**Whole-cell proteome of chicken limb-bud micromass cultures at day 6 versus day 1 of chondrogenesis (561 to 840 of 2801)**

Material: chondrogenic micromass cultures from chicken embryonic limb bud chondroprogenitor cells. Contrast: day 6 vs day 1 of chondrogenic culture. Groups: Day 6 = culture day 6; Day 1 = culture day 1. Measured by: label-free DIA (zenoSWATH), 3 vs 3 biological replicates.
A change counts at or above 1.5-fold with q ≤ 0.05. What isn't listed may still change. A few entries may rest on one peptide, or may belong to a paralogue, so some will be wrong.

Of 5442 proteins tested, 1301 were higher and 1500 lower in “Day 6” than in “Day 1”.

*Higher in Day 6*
gene_name	protein_name	fold_change	q
PLBD1	Phospholipase B-like	3.4-fold	9e-06
COL5A2	Uncharacterized protein	3.4-fold	3e-07
NDRG1	Uncharacterized protein	3.4-fold	0.0004
LMOD1	WH2 domain-containing protein	3.4-fold	1e-07
IDS	Sulfatase domain-containing protein	3.4-fold	0.001
PRPH	IF rod domain-containing protein	3.4-fold	6e-05
RPS6KA5	Ribosomal protein S6 kinase	3.4-fold	2e-05
LAMP2	Lysosome-associated membrane glycoprotein 2	3.3-fold	4e-06
A0A1D5PJP2	Uncharacterized protein	3.3-fold	6e-07
AGA	Uncharacterized protein	3.3-fold	3e-06
TPP1	Tripeptidyl aminopeptidase	3.3-fold	6e-07
KCTD12	BTB domain-containing protein	3.3-fold	5e-07
CG-16	Galectin	3.3-fold	8e-08
FOXP2	Fork-head domain-containing protein	3.3-fold	1e-05
LMOD3	WH2 domain-containing protein	3.3-fold	4e-06
RCJMB04_34k20	FERM domain-containing protein	3.3-fold	2e-07
HEXB	Beta-hexosaminidase	3.3-fold	8e-08
ANO10	Anoctamin	3.3-fold	2e-06
A0A3Q2U057	Uncharacterized protein	3.2-fold	1e-05
GYG1	Uncharacterized protein	3.2-fold	9e-06
CLN5	Uncharacterized protein	3.2-fold	3e-05
FRZB	Frizzled-related protein 1	3.2-fold	8e-06
GALM	Aldose 1-epimerase	3.2-fold	3e-07
IDH1	Isocitrate dehydrogenase	3.2-fold	6e-08
C1H11ORF54	DUF1907 domain-containing protein	3.2-fold	5e-07
RAB31	Uncharacterized protein	3.2-fold	2e-06
GMPPA	NTP_transferase domain-containing protein	3.2-fold	5e-07
ITGB5	Integrin beta	3.2-fold	7e-07
PRKCA	Protein kinase C	3.2-fold	2e-06
P4HB	Protein disulfide-isomerase	3.2-fold	1e-07
PEAK1	Protein kinase domain-containing protein	3.2-fold	0.003
FKBP9	Peptidylprolyl isomerase	3.2-fold	5e-07
LIMS1	LIM domain-containing protein	3.2-fold	3e-07
SULT1E1	Sulfotransferase	3.2-fold	0.0001
MRC2	Uncharacterized protein	3.1-fold	4e-07
CACNA2D1	VWFA domain-containing protein	3.1-fold	0.0003
INPP1	Uncharacterized protein	3.1-fold	3e-06
GALK2	Uncharacterized protein	3.1-fold	0.0001
cRhoA	GTP-binding protein	3.1-fold	0.0001
SOD1	Superoxide dismutase	3.1-fold	7e-05
SVIL	HP domain-containing protein	3.1-fold	3e-07
SASH1	Uncharacterized protein	3.1-fold	0.001
IDUA	Uncharacterized protein	3.1-fold	0.0002
ANXA2	Annexin	3.1-fold	2e-06
Q90WF0	CgABP260	3.1-fold	5e-07
LOC425607	Uncharacterized protein	3.1-fold	7e-08
MVP	Major vault protein	3.1-fold	4e-07
P3H3	Procollagen-proline 3-dioxygenase	3.1-fold	2e-06
VAT1	PKS_ER domain-containing protein	3.1-fold	8e-08
SLC35E3	TPT domain-containing protein	3.1-fold	8e-05
LOC416622	Uncharacterized protein	3.1-fold	0.006
TMEM263	Transmembrane protein 263	3.1-fold	7e-07
A0A3Q2TV15	Reverse transcriptase domain-containing protein	3-fold	0.001
Q90796	Fibrillar collagen NC1 domain-containing protein	3-fold	0.0003
ENTPD5	Ectonucleoside triphosphate diphosphohydrolase 5	3-fold	2e-05
NMRAL1	NmrA-like family domain-containing protein 1	3-fold	2e-07
A0A3Q2TY54	PLD phosphodiesterase domain-containing protein	3-fold	6e-05
PRKCE	Protein kinase C	3-fold	0.003
PEPD	AMP_N domain-containing protein	3-fold	8e-08
ALDH6	Aldehyde dehydrogenase	3-fold	7e-06
LOC424401	14 kDa phosphohistidine phosphatase	3-fold	4e-07
CES1L2	Carboxylic ester hydrolase	3-fold	7e-05
LOC107053353	Uncharacterized protein	3-fold	0.0002
RAB22A	Uncharacterized protein	3-fold	2e-05
ENPEP	Aminopeptidase	3-fold	0.0002
TMED3	GOLD domain-containing protein	3-fold	7e-05
TMEM38A	Trimeric intracellular cation channel type A	2.9-fold	0.001
NPC2	Epididymal secretory protein E1	2.9-fold	2e-05
NLRX1	NACHT domain-containing protein	2.9-fold	0.0001
CAPG	Macrophage-capping protein	2.9-fold	3e-06
GAPDH	Glyceraldehyde-3-phosphate dehydrogenase	2.9-fold	3e-07
SH3BGRL	SH3 domain-binding glutamic acid-rich-like protein	2.9-fold	3e-07
GALNT11	Polypeptide N-acetylgalactosaminyltransferase	2.9-fold	0.002
FBP1	Fructose-bisphosphatase	2.9-fold	9e-05
LOC107050992	2Fe-2S ferredoxin-type domain-containing protein	2.9-fold	0.0001
UAP1L1	Uncharacterized protein	2.9-fold	5e-07
KDELC1	CAP10 domain-containing protein	2.9-fold	1e-07
SARAF	Store-operated calcium entry-associated regulatory factor	2.9-fold	0.004
CD81	Tetraspanin	2.9-fold	2e-05
CAMK2G	Calcium/calmodulin-dependent protein kinase	2.9-fold	0.0001
CRABP-I	Cellular retinoic acid-binding protein 1	2.9-fold	4e-07
P3H4	Uncharacterized protein	2.9-fold	2e-06
SLC35B2	Uncharacterized protein	2.9-fold	7e-07
UCH-L1	Ubiquitin carboxyl-terminal hydrolase	2.9-fold	1e-06
SEC24D	Uncharacterized protein	2.9-fold	2e-07
ADSSL1	Adenylosuccinate synthetase isozyme 1	2.9-fold	1e-05
GSN	Actin-depolymerizing factor	2.9-fold	4e-07
SFXN1	Sidoreflexin	2.9-fold	5e-06
ABCC1	Multidrug resistance-associated protein 1	2.9-fold	0.0006
A0A3Q3AFR2	Uncharacterized protein	2.9-fold	2e-06
ENO2	2-phospho-D-glycerate hydro-lyase	2.9-fold	4e-06
AS3MT	Methyltranfer_dom domain-containing protein	2.8-fold	7e-05
EYA4	Eyes absent homolog	2.8-fold	0.003
GLO1	Lactoylglutathione lyase	2.8-fold	4e-07
DIP2C	DMAP_binding domain-containing protein	2.8-fold	0.0002
CD47	Integrin-associated protein	2.8-fold	3e-05
HTRA1	Uncharacterized protein	2.8-fold	3e-05
SRPX	Uncharacterized protein	2.8-fold	0.005
LOC772071	ENTH domain-containing protein	2.8-fold	5e-07
ALDH7A1	Aldehyde dehydrogenase (NAD(+))	2.8-fold	2e-07
SH3PXD2B	Uncharacterized protein	2.8-fold	8e-06
FERMT2	PH domain-containing protein	2.8-fold	3e-07
ADPRHL	ADP-ribosylarginine hydrolase	2.8-fold	0.0005
TRIM47	Uncharacterized protein	2.8-fold	2e-05
EOGT	EGF domain-specific O-linked N-acetylglucosamine transferase	2.8-fold	0.01
CTBS	Glyco_18 domain-containing protein	2.8-fold	0.0002
COL4A3BP	Ceramide transfer protein	2.8-fold	2e-05
YWHAG	14-3-3 protein zeta	2.8-fold	2e-05
PCMT1L	Protein-L-isoaspartate O-methyltransferase	2.8-fold	0.0002
BCAS3	BCAS3 domain-containing protein	2.8-fold	0.0003
GLUD2	Glutamate dehydrogenase (NAD(P)(+))	2.7-fold	1e-07
CUTC	Copper homeostasis protein cutC homolog	2.7-fold	4e-05
FUCA1	Alpha-L-fucosidase	2.7-fold	8e-06
CPNE1	Uncharacterized protein	2.7-fold	2e-07
FKBP11	Peptidylprolyl isomerase	2.7-fold	1e-06
MTCH1	Uncharacterized protein	2.7-fold	0.0002
SRM	PABS domain-containing protein	2.7-fold	3e-07
ACP2	Uncharacterized protein	2.7-fold	2e-06
CMAS	N-acylneuraminate cytidylyltransferase	2.7-fold	3e-05
MYDGF	Uncharacterized protein	2.7-fold	3e-06
FNDC3A	Fibronectin type-III domain-containing protein 3a	2.7-fold	0.0002
TSPAN3	Tetraspanin	2.7-fold	2e-06
CARHSP1	CSD domain-containing protein	2.7-fold	5e-07
MYO6	Unconventional myosin-6	2.7-fold	2e-05
CNPY2	Saposin B-type domain-containing protein	2.7-fold	1e-06
ILVBL	2-hydroxyacyl-CoA lyase 2	2.7-fold	2e-06
LOC107050443	Uncharacterized protein	2.7-fold	5e-06
TOMM40L	Uncharacterized protein	2.7-fold	5e-06
CTSH	Uncharacterized protein	2.7-fold	6e-05
LAMP1	Lysosome-associated membrane glycoprotein 1	2.7-fold	1e-05
A0A3Q3AG75	Glycine hydroxymethyltransferase	2.7-fold	2e-07
ENTPD1	Uncharacterized protein	2.7-fold	6e-05
ALDOC	Fructose-bisphosphate aldolase	2.7-fold	3e-07
REEP5	Receptor expression-enhancing protein	2.7-fold	2e-06
MSN	Moesin	2.7-fold	8e-08
N101	Fast myosin heavy chain HCII	2.7-fold	1e-05
SEC23A	Protein transport protein SEC23	2.7-fold	3e-07
CRAT	Carn_acyltransf domain-containing protein	2.7-fold	7e-05
LOC107050229	Glucosylceramidase	2.7-fold	2e-06
ENO1	2-phospho-D-glycerate hydro-lyase	2.6-fold	3e-07

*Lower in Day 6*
symbol	protein_name	fold_change	q
CWC15	Uncharacterized protein	4-fold	4e-07
NDUFA1	Complex I-MWFE	4-fold	2e-05
ATP5H	ATP synthase subunit d, mitochondrial	4-fold	3e-07
EIF5	Eukaryotic translation initiation factor 5	4-fold	4e-07
PPM1G	PPM-type phosphatase domain-containing protein	4-fold	4e-06
RBM14	Uncharacterized protein	4-fold	6e-07
KHDRBS3	KH domain-containing protein	4-fold	3e-06
IGF2BP3	Insulin-like growth factor 2 mRNA-binding protein 3	4-fold	6e-08
MMGT1	Membrane magnesium transporter	3.9-fold	4e-05
INTS6L	VWFA domain-containing protein	3.9-fold	0.0002
NOB1	RNA-binding protein NOB1	3.9-fold	0.006
SSBP3	Single-stranded DNA-binding protein 3	3.9-fold	5e-05
FH	Fumarate hydratase, mitochondrial	3.9-fold	6e-08
CBX8	Chromo domain-containing protein	3.9-fold	5e-05
MRPS14	Uncharacterized protein	3.9-fold	8e-05
NASP	TPR_REGION domain-containing protein	3.9-fold	8e-08
AGFG1	Arf-GAP domain-containing protein	3.9-fold	0.0005
NTMT1	Uncharacterized protein	3.9-fold	6e-06
GOLGA7	Golgin subfamily A member 7	3.9-fold	0.008
COG2	Component of oligomeric Golgi complex 2	3.9-fold	0.002
CCDC12	Uncharacterized protein	3.8-fold	2e-05
FAM96A	FeS_assembly_P domain-containing protein	3.8-fold	0.006
SAMD4A	SAM domain-containing protein	3.8-fold	0.0002
PIP4K2A	PIPK domain-containing protein	3.8-fold	3e-07
SMN	Survival motor neuron protein	3.8-fold	1e-06
GPATCH8	Uncharacterized protein	3.8-fold	0.0004
RBFA	Uncharacterized protein	3.8-fold	0.003
RCJMB04_20o8	RRM domain-containing protein	3.8-fold	1e-06
HOMER2	WH1 domain-containing protein	3.7-fold	2e-06
TOMM70	TPR_REGION domain-containing protein	3.7-fold	4e-07
AVL9	UDENN domain-containing protein	3.7-fold	0.0007
F1P0P3	Stomatin like 2	3.7-fold	1e-07
RPS10	S10_plectin domain-containing protein	3.7-fold	4e-07
C3	Uncharacterized protein	3.7-fold	6e-05
PRRX2	Paired mesoderm homeobox protein 2	3.7-fold	0.0003
NDUFS4	NADH dehydrogenase [ubiquinone] iron-sulfur protein 4, mitochondrial	3.7-fold	9e-06
WAC	WW domain-containing protein	3.7-fold	0.04
UHRF1	RING-type E3 ubiquitin transferase	3.7-fold	4e-06
PRRC2C	BAT2_N domain-containing protein	3.6-fold	2e-06
MRPS31	28S ribosomal protein S31, mitochondrial	3.6-fold	0.0004
MTRF1L	RF_PROK_I domain-containing protein	3.6-fold	0.0008
CHERP	Uncharacterized protein	3.6-fold	5e-06
NCBP2	Nuclear cap-binding protein subunit 2	3.6-fold	2e-06
ZNF423	Uncharacterized protein	3.6-fold	0.001
EMC6	ER membrane protein complex subunit 6	3.6-fold	2e-05
HIST1H111R	H15 domain-containing protein	3.6-fold	1e-05
KDM5B	[Histone H3]-trimethyl-L-lysine(4) demethylase	3.6-fold	8e-05
SOS1	Uncharacterized protein	3.6-fold	0.03
ACOT7	Uncharacterized protein	3.6-fold	0.002
LOC107049542	Uncharacterized protein	3.5-fold	3e-07
PAXIP1	PAX transactivation activation domain-interacting protein	3.5-fold	3e-05
SCD	FA_desaturase domain-containing protein	3.5-fold	5e-07
AKAP12	Uncharacterized protein	3.5-fold	1e-06
CTDSPL2	CTD small phosphatase-like protein 2	3.5-fold	0.0002
CCT2	CCT-beta	3.5-fold	3e-07
ELP4	Elongator complex protein 4	3.5-fold	0.001
ERCC6L	Uncharacterized protein	3.5-fold	0.0001
MTA1	Uncharacterized protein	3.5-fold	1e-05
LOC770392	Uncharacterized protein	3.5-fold	0.003
RPP40	Uncharacterized protein	3.5-fold	0.001
FUBP3	Uncharacterized protein	3.5-fold	7e-08
DDX17	RNA helicase	3.5-fold	1e-07
EBNA1BP2	Uncharacterized protein	3.5-fold	6e-07
TERF2	Telomeric repeat-binding factor 2	3.5-fold	0.001
UCK2	Uridine-cytidine kinase	3.5-fold	0.0001
RCJMB04_2m11	Helicase_PWI domain-containing protein	3.4-fold	8e-07
KHDRBS1	KH domain-containing protein	3.4-fold	5e-06
RPL13	60S ribosomal protein L13	3.4-fold	6e-05
RCJMB04_4g15	Pol_alpha_B_N domain-containing protein	3.4-fold	0.0002
RCJMB04_16m20	AAA domain-containing protein	3.4-fold	2e-06
HSPB1	Heat shock 27 kDa protein	3.4-fold	3e-06
ZFHX3	Uncharacterized protein	3.4-fold	0.0007
SUGP1	Uncharacterized protein	3.4-fold	4e-05
THRAP3	Uncharacterized protein	3.4-fold	1e-06
MARCKS	Myristoylated alanine-rich C-kinase substrate	3.4-fold	1e-05
LIMA1	LIM zinc-binding domain-containing protein	3.4-fold	6e-07
NCAPG	Cnd3 domain-containing protein	3.4-fold	1e-06
GATAD2A	GATA-type domain-containing protein	3.4-fold	9e-05
CENPO	Centromere protein O	3.4-fold	0.0008
LOC101748987	F-BAR domain-containing protein	3.4-fold	0.03
A0A3Q2UPQ7	CHDCT2 domain-containing protein	3.4-fold	3e-07
ATP5D	ATP synthase F1 subunit delta	3.4-fold	2e-06
SNRPA1	LRRcap domain-containing protein	3.4-fold	0.0009
TMEM209	Transmembrane protein 209	3.3-fold	0.004
SERF2	4F5 domain-containing protein	3.3-fold	6e-07
SNAP23	Synaptosomal-associated protein	3.3-fold	3e-05
SRSF5A	Serine/arginine-rich splicing factor 5a	3.3-fold	2e-07
TNFAIP8L1	Uncharacterized protein	3.3-fold	5e-05
SFPQ	Uncharacterized protein	3.3-fold	7e-08
CLTB	Clathrin light chain	3.3-fold	0.002
C19orf43	Uncharacterized protein	3.3-fold	2e-05
MAP7D1	Uncharacterized protein	3.3-fold	5e-05
A0A3Q2TRP3	Uncharacterized protein	3.3-fold	8e-06
C26H6ORF125	Mitochondrial nucleoid factor 1	3.3-fold	1e-06
NUP58	Uncharacterized protein	3.3-fold	0.0004
SLC39A10	Uncharacterized protein	3.3-fold	0.003
MRPL15	39S ribosomal protein L15, mitochondrial	3.3-fold	2e-06
C10orf2	SF4 helicase domain-containing protein	3.3-fold	0.003
RSL1D1	Uncharacterized protein	3.3-fold	7e-07
RYBP	RanBP2-type domain-containing protein	3.3-fold	0.008
SNW1	SNW domain-containing protein 1	3.2-fold	4e-06
SAFB	Uncharacterized protein	3.2-fold	2e-06
SH3GLB1	Endophilin-B1	3.2-fold	0.0008
HSPG	Basement membrane-specific heparan sulfate proteoglycan core protein	3.2-fold	2e-07
EIF1	Eukaryotic translation initiation factor 1	3.2-fold	2e-05
HSF3	Heat shock factor protein 3	3.2-fold	0.02
RCJMB04_35b4	SURF6 domain-containing protein	3.2-fold	8e-06
NTPCR	Nucleoside-triphosphatase	3.2-fold	1e-05
UBXN7	UBX domain-containing protein	3.2-fold	0.0002
KIF15	Kinesin motor domain-containing protein	3.2-fold	2e-05
DCX	Doublecortin	3.2-fold	4e-06
NOP14	Uncharacterized protein	3.2-fold	2e-05
RCJMB04_2g2	RRP1B protein	3.2-fold	9e-07
DNM1L	Dynamin-1-like protein	3.2-fold	0.008
ISY1	Uncharacterized protein	3.2-fold	0.0001
DDX27	RNA helicase	3.2-fold	8e-07
DMAP1	Uncharacterized protein	3.2-fold	0.0002
DDX24	RNA helicase	3.2-fold	7e-07
MECR	PKS_ER domain-containing protein	3.2-fold	0.0001
ABI1	Uncharacterized protein	3.2-fold	0.0001
PRDM16	Uncharacterized protein	3.1-fold	2e-06
WDHD1	Uncharacterized protein	3.1-fold	7e-05
SMARCB1	Matrix metalloproteinase 11	3.1-fold	5e-07
PYM1	Mago-bind domain-containing protein	3.1-fold	4e-06
SMC4	Structural maintenance of chromosomes protein	3.1-fold	7e-07
LOC107051217	Gp_dh_C domain-containing protein	3.1-fold	8e-06
HPS3	Uncharacterized protein	3.1-fold	1e-05
DNAJB14	J domain-containing protein	3.1-fold	0.001
CYP51	Lanosterol 14alpha-demethylase	3.1-fold	6e-07
HMOX1	Heme oxygenase (biliverdin-producing)	3.1-fold	9e-05
ZC3H14	Zinc finger CCCH domain-containing protein 14	3.1-fold	0.0008
UTP3	Sas10 domain-containing protein	3.1-fold	6e-05
ATP5PB	ATP synthase subunit b	3.1-fold	8e-07
RTN4	Reticulon	3.1-fold	2e-05
HNRNPH3	Uncharacterized protein	3.1-fold	6e-07
PRIM1	DNA primase	3.1-fold	2e-06
Q6J4Y8	RNA-binding protein FUS	3.1-fold	0.0007
F1NG21	SpoU_sub_bind domain-containing protein	3.1-fold	0.002
PPP1R8	FHA domain-containing protein	3.1-fold	9e-06
VTI1B	t-SNARE coiled-coil homology domain-containing protein	3.1-fold	0.0004